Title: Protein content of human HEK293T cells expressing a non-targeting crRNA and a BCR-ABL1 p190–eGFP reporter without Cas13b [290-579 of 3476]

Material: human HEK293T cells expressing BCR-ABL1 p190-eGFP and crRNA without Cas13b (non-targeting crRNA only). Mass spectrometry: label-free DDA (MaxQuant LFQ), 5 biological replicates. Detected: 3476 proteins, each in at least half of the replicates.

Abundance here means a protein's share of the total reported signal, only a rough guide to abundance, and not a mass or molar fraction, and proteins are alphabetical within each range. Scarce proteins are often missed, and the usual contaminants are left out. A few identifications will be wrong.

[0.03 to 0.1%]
- A0A1V0D974
- ACAT1, Acetyl-CoA acetyltransferase, mitochondrial
- ALDH18A1, Delta-1-pyrroline-5-carboxylate synthase
- ANP32B, Acidic leucine-rich nuclear phosphoprotein 32 family member B
- ANP32E, Acidic leucine-rich nuclear phosphoprotein 32 family member E
- ANXA6, Annexin A6
- APRT, Adenine phosphoribosyltransferase
- ARHGDIA, Rho GDP-dissociation inhibitor 1
- ATIC, Bifunctional purine biosynthesis protein ATIC
- ATP1A1, Sodium/potassium-transporting ATPase subunit alpha-1
- ATP5IF1, ATPase inhibitor, mitochondrial
- BCAP31, B-cell receptor-associated protein 31
- BCCIP, BRCA2 and CDKN1A-interacting protein
- BSG, Basigin
- CALR, Calreticulin
- CALU, Calumenin
- CAND1, Cullin-associated NEDD8-dissociated protein 1
- CAPZA1, F-actin-capping protein subunit alpha-1
- CBS, Cystathionine beta-synthase
- CBX3, Chromobox protein homolog 3
- CDK1, Cyclin-dependent kinase 1
- CHORDC1, Cysteine and histidine-rich domain-containing protein 1
- CKMT1A, Creatine kinase U-type, mitochondrial
- CNOT6L, CCR4-NOT transcription complex subunit 6-like
- COX4I1, Cytochrome c oxidase subunit 4 isoform 1, mitochondrial
- CSNK2A1/CSNK2A3, Casein kinase II subunit alpha
- CSTB, Cystatin-B
- CYB5R3, NADH-cytochrome b5 reductase 3
- DARS1, Aspartate--tRNA ligase, cytoplasmic
- DDB1, DNA damage-binding protein 1
- DDT/DDTL, D-dopachrome decarboxylase
- DDX17, Probable ATP-dependent RNA helicase DDX17
- DDX3X, ATP-dependent RNA helicase DDX3X
- DHX15, ATP-dependent RNA helicase DHX15
- DNAJA2, DnaJ homolog subfamily A member 2
- DNPH1, 5-hydroxymethyl-dUMP N-hydrolase
- DYNC1H1, Cytoplasmic dynein 1 heavy chain 1
- DYNLL1, Dynein light chain 1, cytoplasmic
- ECHS1, Enoyl-CoA hydratase, mitochondrial
- EEF1D, Elongation factor 1-delta
- EIF1, Eukaryotic translation initiation factor 1
- EIF1AX/EIF1AY, Eukaryotic translation initiation factor 1A, X-chromosomal
- EIF2S3/EIF2S3B, Eukaryotic translation initiation factor 2 subunit 3
- EIF3C/EIF3CL, Eukaryotic translation initiation factor 3 subunit C
- EIF3I, Eukaryotic translation initiation factor 3 subunit I
- EIF3L, Eukaryotic translation initiation factor 3 subunit L
- EIF4A3, Eukaryotic initiation factor 4A-III
- EIF5B, Eukaryotic translation initiation factor 5B
- EIF6, Eukaryotic translation initiation factor 6
- ELAVL1, ELAV-like protein 1
- EML4, Echinoderm microtubule-associated protein-like 4
- EPRS1, Bifunctional glutamate/proline--tRNA ligase
- ESD, S-formylglutathione hydrolase
- ETFA, Electron transfer flavoprotein subunit alpha, mitochondrial
- FKBP1A, Peptidyl-prolyl cis-trans isomerase FKBP1A
- FKBP3, Peptidyl-prolyl cis-trans isomerase FKBP3
- FKBP4, Peptidyl-prolyl cis-trans isomerase FKBP4
- G3BP1, Ras GTPase-activating protein-binding protein 1
- GARS1, Glycine--tRNA ligase
- GLUD1/GLUD2, Glutamate dehydrogenase 1, mitochondrial
- GMPS, GMP synthase [glutamine-hydrolyzing]
- GOSR2, Golgi SNAP receptor complex member 2
- GSTM3, Glutathione S-transferase Mu 3
- H2AC18/H2AC20, Histone H2A type 2-A
- HARS1, Histidine--tRNA ligase, cytoplasmic
- HDAC1, Histone deacetylase 1
- HDGF, Hepatoma-derived growth factor
- HINT1, Adenosine 5'-monophosphoramidase HINT1
- HMGB3, High mobility group protein B3
- HMGN2, Non-histone chromosomal protein HMG-17
- HNRNPA0, Heterogeneous nuclear ribonucleoprotein A0
- HNRNPDL, Heterogeneous nuclear ribonucleoprotein D-like
- HNRNPH3, Heterogeneous nuclear ribonucleoprotein H3
- HNRNPUL1, Heterogeneous nuclear ribonucleoprotein U-like protein 1
- HSD17B10, 3-hydroxyacyl-CoA dehydrogenase type-2
- HSD17B4, Peroxisomal multifunctional enzyme type 2
- HSP90AB2P, Putative heat shock protein HSP 90-beta 2
- HSPA4, Heat shock 70 kDa protein 4
- IGF2BP1, Insulin-like growth factor 2 mRNA-binding protein 1
- ILF3, Interleukin enhancer-binding factor 3
- IPO5, Importin-5
- IQCB1, IQ calmodulin-binding motif-containing protein 1
- IRS4, Insulin receptor substrate 4
- KHDRBS1, KH domain-containing, RNA-binding, signal transduction-associated protein 1
- KHSRP, Far upstream element-binding protein 2
- KIF11, Kinesin-like protein KIF11
- KPNA2, Importin subunit alpha-1
- LRRC59, Leucine-rich repeat-containing protein 59
- LUC7L2, Putative RNA-binding protein Luc7-like 2
- MACROH2A1, Core histone macro-H2A.1
- MAGOH/MAGOHB, Protein mago nashi homolog
- MAPRE1, Microtubule-associated protein RP/EB family member 1
- MAT2A, S-adenosylmethionine synthase isoform type-2
- MDH1, Malate dehydrogenase, cytoplasmic
- MDN1, Midasin
- MORF4L1, Mortality factor 4-like protein 1
- MT-CO2, Cytochrome c oxidase subunit 2
- MTAP, S-methyl-5'-thioadenosine phosphorylase
- MTHFD1, C-1-tetrahydrofolate synthase, cytoplasmic
- MTHFD2, Bifunctional methylenetetrahydrofolate dehydrogenase/cyclohydrolase, mitochondrial
- MYBBP1A, Myb-binding protein 1A
- MYH9, Myosin-9
- NAMPT, Nicotinamide phosphoribosyltransferase
- NASP, Nuclear autoantigenic sperm protein
- NME1, Nucleoside diphosphate kinase A
- NOLC1, Nucleolar and coiled-body phosphoprotein 1
- NUDT21, Cleavage and polyadenylation specificity factor subunit 5
- OAT, Ornithine aminotransferase, mitochondrial
- OLA1, Obg-like ATPase 1
- P4HB, Protein disulfide-isomerase
- PABPC4, Polyadenylate-binding protein 4
- PABPN1, Polyadenylate-binding protein 2
- PDIA4, Protein disulfide-isomerase A4
- PGD, 6-phosphogluconate dehydrogenase, decarboxylating
- PPP2R1A, Serine/threonine-protein phosphatase 2A 65 kDa regulatory subunit A alpha isoform
- PRMT1, Protein arginine N-methyltransferase 1
- PRMT5, Protein arginine N-methyltransferase 5
- PRPF19, Pre-mRNA-processing factor 19
- PRPF8, Pre-mRNA-processing-splicing factor 8
- PRPS1, Ribose-phosphate pyrophosphokinase 1
- PSIP1, PC4 and SFRS1-interacting protein
- PSMA2, Proteasome subunit alpha type-2
- PSMA4, Proteasome subunit alpha type-4
- PSMA5, Proteasome subunit alpha type-5
- PSMA6, Proteasome subunit alpha type-6
- PSMA7, Proteasome subunit alpha type-7
- PSMC5, 26S proteasome regulatory subunit 8
- PSMD7, 26S proteasome non-ATPase regulatory subunit 7
- PYCR2, Pyrroline-5-carboxylate reductase 2
- RAB1B, Ras-related protein Rab-1B
- RBM3, RNA-binding protein 3
- RCC1, Regulator of chromosome condensation
- RPA2, Replication protein A 32 kDa subunit
- RPL19, Large ribosomal subunit protein eL19
- RPL28, Large ribosomal subunit protein eL28
- RPL36AL/RPL36A, Ribosomal protein eL42-like
- RPL37A, Large ribosomal subunit protein eL43
- RPLP2, Large ribosomal subunit protein P2
- RPN1, Dolichyl-diphosphooligosaccharide--protein glycosyltransferase subunit 1
- RPN2, Dolichyl-diphosphooligosaccharide--protein glycosyltransferase subunit 2
- RPS27, Small ribosomal subunit protein eS27
- RPS28, Small ribosomal subunit protein eS28
- RPS29, Small ribosomal subunit protein uS14
- RRP9, U3 small nucleolar RNA-interacting protein 2
- RSL1D1, Ribosomal L1 domain-containing protein 1
- RTCB, RNA-splicing ligase RtcB homolog
- RUVBL1, RuvB-like 1
- RUVBL2, RuvB-like 2
- SARS1, Serine--tRNA ligase, cytoplasmic
- SDHA, Succinate dehydrogenase [ubiquinone] flavoprotein subunit, mitochondrial
- SERPINH1, Serpin H1
- SF3B1, Splicing factor 3B subunit 1
- SF3B3, Splicing factor 3B subunit 3
- SHMT2, Serine hydroxymethyltransferase, mitochondrial
- SLC25A3, Solute carrier family 25 member 3
- SLC25A6, ADP/ATP translocase 3
- SLC3A2, Amino acid transporter heavy chain SLC3A2
- SMC2, Structural maintenance of chromosomes protein 2
- SND1, Staphylococcal nuclease domain-containing protein 1
- SNRNP40, U5 small nuclear ribonucleoprotein 40 kDa protein
- SNRNP70, U1 small nuclear ribonucleoprotein 70 kDa
- SNRPA, U1 small nuclear ribonucleoprotein A
- SNRPF, Small nuclear ribonucleoprotein F
- SNRPG/SNRPGP15, Small nuclear ribonucleoprotein G
- SNRPN/SNRPB, Small nuclear ribonucleoprotein-associated protein N
- SRM, Spermidine synthase
- SRP14, Signal recognition particle 14 kDa protein
- SRRM2, Serine/arginine repetitive matrix protein 2
- SRSF1, Serine/arginine-rich splicing factor 1
- SRSF9, Serine/arginine-rich splicing factor 9
- STOML2, Stomatin-like protein 2, mitochondrial
- STRAP, Serine-threonine kinase receptor-associated protein
- SUB1, Activated RNA polymerase II transcriptional coactivator p15
- SUPT16H, FACT complex subunit SPT16
- SYNE1, Nesprin-1
- TAF15, TATA-binding protein-associated factor 2N
- TALDO1, Transaldolase
- TMA7/TMA7B, Translation machinery-associated protein 7
- TMPO, Lamina-associated polypeptide 2, isoform alpha
- TNIK, TRAF2 and NCK-interacting protein kinase
- TOP1, DNA topoisomerase 1
- TPD52L2, Tumor protein D54
- TRA2B, Transformer-2 protein homolog beta
- TRAP1, Heat shock protein 75 kDa, mitochondrial
- TRIM28, Transcription intermediary factor 1-beta
- TUBA1A/TUBA3D/TUBA3C, Tubulin alpha-1A chain
- TUBA1C, Tubulin alpha-1C chain
- TXNDC5, Thioredoxin domain-containing protein 5
- U2AF1/U2AF1L4, Splicing factor U2AF 35 kDa subunit
- UBE2D3, Ubiquitin-conjugating enzyme E2 D3
- UBE2L3/UBE2L5, Ubiquitin-conjugating enzyme E2 L3
- UBE2V2, Ubiquitin-conjugating enzyme E2 variant 2
- UCHL1, Ubiquitin carboxyl-terminal hydrolase isozyme L1
- UQCRC1, Cytochrome b-c1 complex subunit 1, mitochondrial
- UQCRC2, Cytochrome b-c1 complex subunit 2, mitochondrial
- VCP, Transitional endoplasmic reticulum ATPase
- VDAC3, Non-selective voltage-gated ion channel VDAC3
- WARS1, Tryptophan--tRNA ligase, cytoplasmic
- XPO1, Exportin-1
- YARS1, Tyrosine--tRNA ligase, cytoplasmic
- YWHAG, 14-3-3 protein gamma
- YWHAH, 14-3-3 protein eta

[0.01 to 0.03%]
- ABCE1, ATP-binding cassette sub-family E member 1
- ACAD11, Acyl-CoA dehydrogenase family member 11
- ACO2, Aconitate hydratase, mitochondrial
- AHSA1, Activator of 90 kDa heat shock protein ATPase homolog 1
- ASNS, Asparagine synthetase [glutamine-hydrolyzing]
- ATP5F1C, ATP synthase F(1) complex subunit gamma, mitochondrial
- ATP5F1D, ATP synthase F(1) complex subunit delta, mitochondrial
- ATP5PO, ATP synthase peripheral stalk subunit OSCP, mitochondrial
- BOLA2, BolA-like protein 2
- BRIX1, Ribosome biogenesis protein BRX1 homolog
- CAPZB, F-actin-capping protein subunit beta
- CBR1, Carbonyl reductase [NADPH] 1
- CLIC1, Chloride intracellular channel protein 1
- CPNE3, Copine-3
- CTPS1, CTP synthase 1
- DDOST, Dolichyl-diphosphooligosaccharide--protein glycosyltransferase 48 kDa subunit
- DDX18, ATP-dependent RNA helicase DDX18
- DEK, Protein DEK
- DIS3, Exosome complex exonuclease RRP44
- DLD, Dihydrolipoyl dehydrogenase, mitochondrial
- DNAJB11, DnaJ homolog subfamily B member 11
- DNAJC8, DnaJ homolog subfamily C member 8
- EBP, 3-beta-hydroxysteroid-Delta(8),Delta(7)-isomerase
- EFTUD2, 116 kDa U5 small nuclear ribonucleoprotein component
- EIF3A, Eukaryotic translation initiation factor 3 subunit A
- EIF3B, Eukaryotic translation initiation factor 3 subunit B
- EIF3G, Eukaryotic translation initiation factor 3 subunit G
- EIF3H, Eukaryotic translation initiation factor 3 subunit H
- EIF4H, Eukaryotic translation initiation factor 4H
- EMG1, Ribosomal RNA small subunit methyltransferase NEP1
- ERP29, Endoplasmic reticulum resident protein 29
- FAM50A, Protein FAM50A
- FUBP1, Far upstream element-binding protein 1
- GSTO1, Glutathione S-transferase omega-1
- H1-10, Histone H1.10
- HADH, Hydroxyacyl-coenzyme A dehydrogenase, mitochondrial
- HYOU1, Hypoxia up-regulated protein 1
- IARS2, Isoleucine--tRNA ligase, mitochondrial
- KARS1, Lysine--tRNA ligase
- LRPPRC, Leucine-rich PPR motif-containing protein, mitochondrial
- MARS1, Methionine--tRNA ligase, cytoplasmic
- NAA50, N-alpha-acetyltransferase 50
- NEDD8, Ubiquitin-like protein NEDD8
- NPEPPS, Puromycin-sensitive aminopeptidase
- NSUN2, RNA cytosine C(5)-methyltransferase NSUN2
- PCMT1, Protein-L-isoaspartate(D-aspartate) O-methyltransferase
- PDCD5, Programmed cell death protein 5
- PDHA1, Pyruvate dehydrogenase E1 component subunit alpha, somatic form, mitochondrial
- PELP1, Proline-, glutamic acid- and leucine-rich protein 1
- PITPNB, Phosphatidylinositol transfer protein beta isoform
- PRDX5, Peroxiredoxin-5, mitochondrial
- PRKCSH, Glucosidase 2 subunit beta
- PRPF3, U4/U6 small nuclear ribonucleoprotein Prp3
- PSMB1, Proteasome subunit beta type-1
- PSMB2, Proteasome subunit beta type-2
- PSMC1, 26S proteasome regulatory subunit 4
- PSMD1, 26S proteasome non-ATPase regulatory subunit 1
- PUF60, Poly(U)-binding-splicing factor PUF60
- PYGL, Glycogen phosphorylase, liver form
- RAB11B, Ras-related protein Rab-11B
- RAB7A, Ras-related protein Rab-7a
- RCC2, Protein RCC2
- RFC2, Replication factor C subunit 2
- RHOA, Transforming protein RhoA
- RRM1, Ribonucleoside-diphosphate reductase large subunit
- SAFB, Scaffold attachment factor B1
- SFXN1, Sideroflexin-1
- SLC16A1, Monocarboxylate transporter 1
- SLIRP, SRA stem-loop-interacting RNA-binding protein, mitochondrial
- SMU1, WD40 repeat-containing protein SMU1
- SNRNP200, U5 small nuclear ribonucleoprotein 200 kDa helicase
- SNU13, NHP2-like protein 1
- SPTAN1, Spectrin alpha chain, non-erythrocytic 1
- SRSF10, Serine/arginine-rich splicing factor 10
- SSR1, Translocon-associated protein subunit alpha
- SSR4, Translocon-associated protein subunit delta
- SSRP1, FACT complex subunit SSRP1
- STT3A, Dolichyl-diphosphooligosaccharide--protein glycosyltransferase subunit STT3A
- TARDBP, TAR DNA-binding protein 43
- TARS1, Threonine--tRNA ligase 1, cytoplasmic
- TMED10, Transmembrane emp24 domain-containing protein 10
- TMEM33, Transmembrane protein 33
- TOMM20, Mitochondrial import receptor subunit TOM20 homolog
- TOMM40, Mitochondrial import receptor subunit TOM40 homolog
- TXNDC17, Thioredoxin domain-containing protein 17
- UBE2M, NEDD8-conjugating enzyme Ubc12
- WDHD1, WD repeat and HMG-box DNA-binding protein 1
- YWHAB, 14-3-3 protein beta/alpha